# Sus scrofa FYN – Tyrosine-protein kinase Fyn

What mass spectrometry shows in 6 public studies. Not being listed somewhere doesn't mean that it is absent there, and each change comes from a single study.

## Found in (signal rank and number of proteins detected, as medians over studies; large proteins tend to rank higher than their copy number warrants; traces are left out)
- peripheral blood mononuclear cells — #540 of 2800 (1 study)
- stomach fundus — #910 of 2400 (1 study)
- glomerulus — #820 of 1400 (1 study)
- longissimus dorsi muscle — #1600 of 5100 (1 study)
- jejunum — #1400 of 3500 (1 study)
- cecum — #1500 of 3500 (1 study)
- distal colon — #1500 of 3200 (1 study)
- ileum — #1500 of 3300 (1 study)
- duodenum — #1600 of 3500 (1 study)
- stomach pylorus — #1700 of 3000 (1 study)
- caudate nucleus — #2400 of 5100 (1 study)
- cerebral cortex — #2700 of 4600 (1 study)
- lung — #3500 of 6100 (1 study)

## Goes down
- 6 months vs 0 months old, large-body Lijiang pigs — longissimus dorsi muscle of large-body Lijiang pigs — 4.7-fold (n=3)
- 6 months vs 0 months old, small-body Lijiang pigs — longissimus dorsi muscle of small-body Lijiang pigs — 2.8-fold (n=3)